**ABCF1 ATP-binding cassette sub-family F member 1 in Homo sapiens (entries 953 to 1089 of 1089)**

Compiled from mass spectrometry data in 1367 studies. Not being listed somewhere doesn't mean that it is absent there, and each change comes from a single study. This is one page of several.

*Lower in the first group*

• human KOLF2.1J iPSCs differentiated into neurons in culture | day 28 of neuronal differentiation vs undifferentiated iPSCs | 2.8× (n=5)
• RNA-crosslinked protein interphase (OOPS) from human KU812 cells | RUNX1 depletion vs control | 1.9× (n=3)
• human LNCaP prostate cancer cells vs human RWPE-1 benign prostate epithelial cells | LNCaP prostate cancer cells vs benign RWPE-1 cells, both in MEM | 1.8× (n=3)
• human LUHMES cells differentiated towards neurons in culture | day 15 of differentiation vs day 0, wild type | 2.4× (n=3)
• human MCF7 breast cancer cells | STARD7 shRNA knockdown vs control shRNA | 1.7× (n=3)
• human MDA-MB-231 breast cancer cells | palbociclib (7 days) vs DMSO, in serum-containing medium | 1.9× (n=2)
• human MDA-MB-231 breast cancer cells | palbociclib (7 days) vs DMSO, serum-free medium for the last 24 h | 1.6× (n=3)
• extracellular vesicles secreted by human MOLM-14 acute myeloid leukemia cells | 100 nM crenolanib vs DMSO control | 1.3× (n=3)
• extracellular vesicles secreted by human MOLM-14 acute myeloid leukemia cells | 10 nM crenolanib plus 50 nM HPI-1 vs DMSO control | 1.4× (n=3)
• formalin-fixed paraffin-embedded pancreas tissue from people | pancreatic ductal adenocarcinoma vs normal | 1.5× (n=9)
• human SH-SY5Y neuroblastoma cells | retinoic acid (7 days) vs vehicle | 1.5× (n=3)
• human SH-SY5Y neuroblastoma cells | differentiated vs undifferentiated, wild type | 1.7× (n=3)
• human SH-SY5Y neuroblastoma cells | FT671 vs DMSO, undifferentiated | 1.5× (n=3)
• patient-derived SU-DIPGXIII diffuse midline glioma cells | FB23-2 (8 µM, 24 h) vs DMSO | 1.8× (n=3)
• human SW620 colorectal cancer cells | oxaliplatin vs untreated, both with OGT knockdown | 3.1× (n=3)
• culture supernatant of human THP-1 cells | TNF plus cycloheximide (24 h) vs before treatment | 2.2× (n=4)

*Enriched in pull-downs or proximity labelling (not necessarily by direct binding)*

• anti-His pull-downs from human A549 lung carcinoma cells transfected with GFP-His-tagged constructs | NCAP-GFP-His pull-down vs GFP-His alone, both untreated | 2.5× (n=3)
• co-immunoprecipitations from human A549-ACE2 cells | anti-SND1 pull-down vs IgG, SARS-CoV-2 infected cells | 3.1× (n=2)
• immunoprecipitates from human chronic lymphocytic leukemia cells vs immunoprecipitates from human B-cell lysates | TCL1A antibody pull-down vs IgG isotype control | 11× (n=3)
• Sid-bait resin pull-downs from human cultured cells | Sid bait pull-down vs resin without bait, untreated cells | quantified only in untreated, Sid (n=3)
• streptavidin pull-downs of biotinylated proteins from fixed human cultured cells | 45S rRNA FISH+ labeling vs control | 2.8× (n=3)
• tagged-bait pull-downs from human Flp-In T-REx 293 cells | ADAR1 p150 EAA mutant bait vs GFP control bait, no interferon | 2.9× (n=3)
• anti-FLAG pull-downs from human HCT116 cells | FLAG-NCK1 pull-down vs empty vector | 2.5× (n=6)
• anti-GFP pull-downs from human HEK293 cells expressing ZCCHC4-GFP vs anti-GFP pull-downs from human HEK293 cells expressing GFP | ZCCHC4-GFP pull-down vs GFP alone | 3.4× (n=6)
• Strep-tag pull-downs from human HEK293 cells | One-STrEP-LGP2 pull-down vs One-STrEP-Cherry pull-down | quantified only in LGP2 bait (n=3)
• StrepTactin pull-downs from human HEK293 Flp-In T-REx cells | wild-type FUBI-eS30-StHA pull-down vs HASt-GFP pull-down | quantified only in FUBI-eS30 WT (n=3)
• StrepTactin pull-downs from human HEK293 Flp-In T-REx cells | G73,74A FUBI-eS30-StHA pull-down vs HASt-GFP pull-down | quantified only in G73,74A mutant (n=3)
• StrepTactin pull-downs from human HEK293 Flp-In T-REx cells | G74V FUBI-eS30-StHA pull-down vs HASt-GFP pull-down | quantified only in G74V mutant (n=3)
• proximity-labelled proteins in human Flp-In T-REx 293 UPF3B knockout cells | TurboID-UPF3B wild type vs TurboID control | 3.1× (n=3)
• streptavidin pull-downs of biotinylated proteins from human HEK293 Flp-In T-REx cells expressing FLAG-TurboID constructs | full-length RNPS1-TurboID vs NLS-TurboID control | quantified only in RNPS1 full-length (n=4)
• streptavidin pull-downs of biotinylated proteins from human HEK293 Flp-In T-REx cells expressing FLAG-TurboID constructs | RNPS1 C-terminal deletion-TurboID vs NLS-TurboID control | quantified only in RNPS1 DelC (n=4)
• streptavidin pull-downs of biotinylated proteins from human HEK293 Flp-In T-REx cells expressing FLAG-TurboID constructs | RNPS1 RRM-TurboID vs NLS-TurboID control | quantified only in RNPS1 RRM (n=4)
• streptavidin pull-downs of biotinylated proteins from human HEK293 Flp-In T-REx cells expressing Myc-UltraID constructs | full-length RNPS1-UltraID vs NLS-UltraID control | 2× (n=4)
• streptavidin pull-downs of biotinylated proteins from human Flp-In T-REx HEK293 cells | TurboID-SCAPER pull-down vs untagged cells, both with combretastatin A4 | 2.7× (n=2)
• pull-downs with recombinant AMP-Rlig1 from lysates of human HEK293 Rlig1-knockout cells vs pull-downs with beads alone from lysates of human HEK293 Rlig1-knockout cells | AMP-Rlig1 pull-down vs bead control, unstressed cells | 10× (n=3)
• pull-downs with recombinant AMP-Rlig1 from lysates of human HEK293 Rlig1-knockout cells vs pull-downs with beads alone from lysates of human HEK293 Rlig1-knockout cells | AMP-Rlig1 pull-down vs bead control, menadione-treated cells | 6.6× (n=3)
• human 293T cells expressing APEX2 alone or APEX2-tagged ER exit site components | APEX2-SEC23B vs APEX2 alone, in parental cells | 2.1× (n=4)
• anti-dsRNA antibody pull-downs from RNase T1-treated human HEK293T cell lysate | K1 anti-dsRNA antibody pull-down vs control, after RNase T1 treatment | 17× (n=4)
• anti-FLAG pull-downs from human HEK293T cells expressing dCas9 and a CXCR4-targeting gRNA | MCP-VIRF2-ICP4-11-MLLx3 pull-down vs unfused MCP pull-down | quantified only in VIRF2-ICP4-MLLx3 (n=4)
• lysates of interferon-treated, differentiated HBV-replicating HepG2H1.3 cells, pulled down with streptavidin beads | single-stranded DNA oligomer 034 pull-down vs beads only | 6.4× (n=4)
• lysates of interferon-treated, differentiated HBV-replicating HepG2H1.3 cells, pulled down with streptavidin beads | single-stranded DNA oligomer 035 pull-down vs beads only | 11× (n=4)
• lysates of interferon-treated, differentiated HBV-replicating HepG2H1.3 cells, pulled down with streptavidin beads | double-stranded DNA oligomer 033 pull-down vs beads only | 18× (n=4)
• anti-EVI1 RIME pull-downs from human HNT34 cells | EVI1 pull-down vs IgG control | quantified only in EVI1 pull-down (n=2)
• GFP-Trap pull-downs from human hTERT-RPE1 cells stably expressing GFP-WDFY2 vs GFP-Trap pull-downs from human hTERT-RPE1 cells stably expressing GFP | GFP-WDFY2 pull-down vs GFP alone | quantified only in GFP-WDFY2 (n=3)
• anti-His magnetic bead pull-downs from lysates of human Huh7 cells | His-VHHp62 pull-down vs beads without VHHp62 | 2.7× (n=3)
• RIME pull-downs from human MCF7 cells | anti-ER pull-down vs rabbit IgG, both DMSO-treated | quantified only in ER DMSO (n=4)
• RIME pull-downs from human MCF7 cells | anti-ER pull-down vs rabbit IgG, both Nutlin-treated | 2.5× (n=4)
• avidin pull-downs of biotinylated proteins from human MDA-MB-231 breast cancer cells stably expressing BirA* fusions, grown on gelatin with biotin | Tks5-BirA* pull-down vs BirA* alone pull-down | 2.4× (n=2)
• RNA pull-downs from differentiated primary human skeletal muscle myotubes | TMEM9B-AS1 RNA pull-down vs negative control RNA pull-down | 17× (n=3)
• nucleic acid affinity pull-downs from lysates of human THP-1 cells | 2'5'OA vs ATP | 1400× (n=4)
• anti-EVI1 RIME pull-downs from human UCSD/AML1 cells | EVI1 pull-down vs IgG control | quantified only in EVI1 pull-down (n=2)
• anti-ARID1A co-immunoprecipitations from human UROtsa urothelial cells | ARID1A antibody pull-down vs IgG control | 3.8× (n=3)

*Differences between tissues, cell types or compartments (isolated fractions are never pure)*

• Homo sapiens ascites | EV-rich SEC fraction vs bulk protein SEC fraction | 12× lower (n=12)
• Homo sapiens CD4+ T cells | nucleus vs cytosol, resting cells | 1.8× lower (n=3)
• Homo sapiens CD4+ T cells | membrane/organelle fraction vs cytosol, resting cells | 2.5× lower (n=3)
• Homo sapiens cultured cells | nucleus vs cytoplasm in mock-infected cells | 2.5× higher (n=4)
• conditioned medium of human DiFi colorectal cancer cells | exomeres vs extracellular vesicle pellet, 2D culture | 2.8× lower (n=3)
• conditioned medium of human DiFi colorectal cancer cells | supermeres vs extracellular vesicle pellet, 2D culture | quantified only in EV pellet 2D (n=3)
• laser-microdissected epithelial cells from human fallopian tube lesions and high-grade serous carcinoma | FOXJ1-positive vs FOXJ1-negative epithelium | 1.5× lower (n=25)
• laser-capture microdissected formalin-fixed lung tissue from humans | fibroblastic foci vs IPF alveoli | 5.7× higher (n=12)
• Homo sapiens | foreskin fibroblasts vs H9 embryonic stem cells | 1.5× lower (n=3)
• Homo sapiens | foreskin fibroblasts vs HS980 embryonic stem cells | 1.4× lower (n=3)
• Homo sapiens foreskin fibroblasts | nuclear vs cytoplasmic fraction, mock-infected | 5× lower (n=3)
• Homo sapiens | HCT116 vs HCT15 cells, both with BSA vehicle | 1.7× lower (n=6)
• Homo sapiens HEK293F cells | nuclear fraction vs cytoplasmic fraction | 6.2× lower (n=4)
• human HEK293T cells expressing cleavable epitope-tagged REEP5 | microsomes vs cell lysate | 1.5× lower (n=3)
• human HEK293T cells expressing cleavable epitope-tagged SEC61b | microsomes vs cell lysate | 1.8× lower (n=3)
• Homo sapiens | HUVECs vs iPSCs | 1.6× lower (n=3)
• Homo sapiens | KURAMOCHI vs CAOV3 cells | 1.8× lower (n=6)
• Homo sapiens | low-density vs normal-density neutrophils, both from G-CSF-treated donors | 2.2× higher (n=6)
• extracellular vesicles from human MDA-MB-231 breast cancer cells | MoVes vs small EVs | 2.5× lower (n=3)
• human neural stem cells | nucleus vs whole cell input | 2.1× higher (n=4)
• human neural stem cells | nucleus vs cytosol | 2.1× higher (n=4)
• Homo sapiens | hSYN1::dTomato+ neurons vs SOX2::EGFP+ progenitors at day 40 | 1.7× lower (n=3)
• Homo sapiens | islets vs exocrine tissue, non-pregnant | 1.6× lower (n=6)
• Homo sapiens | RKO cells vs iPSCs | 1.9× lower (n=3)
• Homo sapiens | subacromial bursa vs supraspinatus tendon | 1.6× lower (n=7)
• human SW480 colorectal cancer cells | small membrane-bound remnants vs cell lysate | 1.9× higher (n=3)
• human SW620 colorectal cancer cells | small membrane-bound remnants vs cell lysate | 1.5× higher (n=3)
• Homo sapiens trophectoderm stem cells | extracellular vesicles vs whole cell lysate | 1.7× lower (n=6)

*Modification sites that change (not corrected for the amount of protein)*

• S105 phosphorylation (Q8NE71): human OVCAR5 ovarian cancer cells | cisplatin for 24 h vs untreated, V5 control cells | 3.8× higher (n=4)
• S105 phosphorylation (Q8NE71): human U251 glioblastoma cells | 10 µM ALGERNON (72 h) vs untreated | 1.6× lower (n=4)
• S109 phosphorylation (Q8NE71): human H1975 lung adenocarcinoma cells | osimertinib-resistant AZR4 vs sensitive parental, both treated with 50 nM osimertinib for 1 h | 1.8× lower (n=3)
• S109 phosphorylation (Q8NE71): human OVCAR5 ovarian cancer cells | cisplatin for 24 h vs untreated, V5-CT45 cells | 1.9× lower (n=4)
• S109 phosphorylation (Q8NE71): differentiated human SGBS adipocytes at day 12 vs human SGBS preadipocytes | differentiated adipocytes (solvent) vs preadipocytes | 1.6× higher (n=4)
• S109 phosphorylation (Q8NE71): human pluripotent stem cells differentiating into cerebral organoids | 8 days vs 0 min of differentiation | 1.5× lower (n=4)
• S109 phosphorylation (Q8NE71): human SW837 colorectal cancer cells | MRTX1257 (72 h) vs DMSO | 1.3× lower (n=4)
• S166 phosphorylation (Q8NE71): human A549 cells | HBSS starvation (1 h) vs fed DMEM | 3.7× higher (n=6)
• S166 phosphorylation (Q8NE71): human BT-474 cells | 10% serum (10 min) vs untreated | 2.5× lower (n=4)
• S166 phosphorylation (Q8NE71): human DLD-1 cells | 10% serum (10 min) vs untreated | 1.8× higher (n=4)
• S166 phosphorylation (Q8NE71): human HaCaT cells | 10% serum (10 min) vs untreated | 2.6× higher (n=4)
• S166 phosphorylation (Q8NE71): human liver cancer cells | PIM3 overexpression vs control | 1.7× higher (n=3)
• S166 phosphorylation (Q8NE71): human ML-1 cells | 10% serum (10 min) vs untreated | 2.3× higher (n=4)
• S166 phosphorylation (Q8NE71): human OVCAR5 ovarian cancer cells | cisplatin for 24 h vs untreated, V5-CT45 cells | 2.7× lower (n=4)
• S166 phosphorylation (Q8NE71): human OVCAR-8 ovarian cancer cells | brigatinib (2.5 µM, 1 h) vs untreated | 3.7× lower (n=3)
• S166 phosphorylation (Q8NE71): human OVCAR-8 ovarian cancer cells | brigatinib (2.5 µM, 24 h) vs untreated | 4.2× lower (n=3)
• S166 phosphorylation (Q8NE71): human RPE-1 retinal pigment epithelial cells | DYRK1A(WT)-SFB overexpression vs parental | 1.3× higher (n=4)
• S22 phosphorylation (Q8NE71): human cardiac myocytes (HCM) in culture | 10% serum (10 min) vs untreated | 1.7× higher (n=4)
• S22 phosphorylation (Q8NE71): human Jurkat T cells | activation for 18 h vs unstimulated | 1.6× higher (n=3)
• S22 phosphorylation (Q8NE71): human MIA PaCa-2 pancreatic cancer cells | MRTX1257 (24 h) vs DMSO | 1.3× lower (n=4)
• S22 phosphorylation (Q8NE71): human OVCAR5 ovarian cancer cells | cisplatin for 24 h vs untreated, V5 control cells | 2.1× lower (n=4)
• S22 phosphorylation (Q8NE71): human OVCAR5 ovarian cancer cells | cisplatin for 24 h vs untreated, V5-CT45 cells | 3.8× lower (n=4)
• S22 phosphorylation (Q8NE71): human RPE1 epithelial cells | DYRK1B-SFB overexpression (doxycycline, 36 h) vs DYRK1B control line | 1.8× lower (n=2)
• S22 phosphorylation (Q8NE71): human RPE-1 retinal pigment epithelial cells | DYRK1A(WT)-SFB overexpression vs parental | 2.1× lower (n=4)
• S22 phosphorylation (Q8NE71): human RPE-1 retinal pigment epithelial cells | kinase-dead DYRK1A(K188R)-SFB vs wild-type DYRK1A-SFB overexpression | 2.6× higher (n=4)
• S22 phosphorylation (Q8NE71): human pluripotent stem cells differentiating into cerebral organoids | 8 days vs 0 min of differentiation | 1.5× lower (n=4)
• S22 phosphorylation (Q8NE71): human SW837 colorectal cancer cells | MRTX1257 (72 h) vs DMSO | 2.5× lower (n=4)
• S228 phosphorylation (Q8NE71): human cardiac organoids derived from pluripotent stem cells in culture | mavacamten vs DMSO control | quantified only in Mavacamten (n=4)
• S228 phosphorylation (Q8NE71): human retinal pigment epithelial cells | okadaic acid vs untreated | 1.6× lower (n=3)
• S228 phosphorylation (Q8NE71): differentiated human SGBS adipocytes at day 12 | 2 µM rosiglitazone vs solvent control | 2.2× lower (n=4)
• S228 phosphorylation (Q8NE71): differentiated human SGBS adipocytes at day 12 vs human SGBS preadipocytes | differentiated adipocytes (solvent) vs preadipocytes | 2.1× higher (n=4)
• S228 phosphorylation (Q8NE71): human SW837 colorectal cancer cells | MRTX1257 (72 h) vs DMSO | 1.9× lower (n=4)
• S228 phosphorylation (Q8NE71): human U2OS cells | longdaysin (10 µM, 48 h) vs DMSO | 1.5× lower (n=3)
• S24 phosphorylation (Q8NE71): human RPE1 epithelial cells | DYRK1B-SFB overexpression (doxycycline, 36 h) vs DYRK1B control line | 1.8× lower (n=2)
• S244 phosphorylation (Q8NE71): human PANC-1 pancreatic carcinoma cells | vvDD-IL2 vaccinia virus infection vs mock | 2.2× higher (n=4)
• S285 phosphorylation (Q8NE71): human retinal pigment epithelial cells | okadaic acid vs untreated | 1.4× higher (n=3)
• S287 phosphorylation (Q8NE71): human BT-474 cells | 10% serum (10 min) vs untreated | 2.3× lower (n=4)
• S292 phosphorylation (Q8NE71): human RPE-1 retinal pigment epithelial cells | DYRK1A(WT)-SFB overexpression vs parental | 1.6× higher (n=4)
• S292 phosphorylation (Q8NE71): human RPE-1 retinal pigment epithelial cells | kinase-dead DYRK1A(K188R)-SFB vs wild-type DYRK1A-SFB overexpression | 1.5× lower (n=4)
• S595 phosphorylation (Q8NE71): human foreskin fibroblast HFF-1 cells | monkeypox virus infection (24 h) vs mock | quantified only in MPXV 24 h (n=5)
• S595 phosphorylation (Q8NE71): human PANC-1 pancreatic carcinoma cells | vvDD-IL2 vaccinia virus infection vs mock | 2.6× higher (n=4)
• S595 phosphorylation (Q8NE71): human RPE1 epithelial cells | DYRK1B-SFB overexpression (doxycycline, 36 h) vs DYRK1B control line | 1.3× lower (n=2)
• S621 phosphorylation (Q8NE71): human cardiac myocytes (HCM) in culture | 10% serum (10 min) vs untreated | 2.1× lower (n=4)
• S621 phosphorylation (Q8NE71): human NCI-H358 lung cancer cells | MRTX1257 (72 h) vs DMSO | 1.8× lower (n=4)
• T108 phosphorylation (Q8NE71): washed blood platelets from healthy adult volunteers | CRP-XL (10 µg/ml, 5 min) vs resting | 1.5× lower (n=5)
• T108 phosphorylation (Q8NE71): human foreskin fibroblast HFF-1 cells | monkeypox virus infection (24 h) vs mock | 2.5× lower (n=5)
• T108 phosphorylation (Q8NE71): human OVCAR5 ovarian cancer cells | cisplatin for 24 h vs untreated, V5-CT45 cells | 2× higher (n=4)
• T108 phosphorylation (Q8NE71): differentiated human SGBS adipocytes at day 12 vs human SGBS preadipocytes | differentiated adipocytes (solvent) vs preadipocytes | 1.6× higher (n=4)
• T108 phosphorylation (Q8NE71): human SH-SY5Y neuroblastoma cells stably expressing TrkA | trametinib plus gefitinib pretreatment vs no inhibitor, both stimulated with NGF for 45 min | 4.6× lower (n=3)
• T108 phosphorylation (Q8NE71): human SW837 colorectal cancer cells | MRTX1257 (72 h) vs DMSO | 2.4× higher (n=4)
• T21 phosphorylation (Q8NE71): human MIA PaCa-2 pancreatic cancer cells | MRTX1257 (24 h) vs DMSO | 1.6× lower (n=4)
• T21 phosphorylation (Q8NE71): human SW837 colorectal cancer cells | MRTX1257 (24 h) vs DMSO | 1.5× lower (n=4)
• Y416 phosphorylation (Q8NE71): human SW620 colorectal carcinoma cells | regorafenib, selumetinib, vemurafenib and GDC-0994 combination vs vehicle | 2.4× lower (n=2)
• Y416 tyrosine phosphorylation (Q8NE71): human TMD8 B-cell lymphoma cells expressing analog-sensitive CSK-T266G | 3-IB-PP1 (15 min) vs DMSO | 2.8× lower (n=2)
• Y416 tyrosine phosphorylation (Q8NE71): human TMD8 B-cell lymphoma cells expressing analog-sensitive CSK-T266G | 3-IB-PP1 (120 min) vs DMSO | 2.7× lower (n=2)
• Y416 tyrosine phosphorylation (Q8NE71): human TMD8 B-cell lymphoma cells | CSK inhibitor (15 min) vs DMSO | 2× lower (n=3)
• Y416 tyrosine phosphorylation (Q8NE71): human TMD8 B-cell lymphoma cells | CSK inhibitor (120 min) vs DMSO | 4.3× lower (n=3)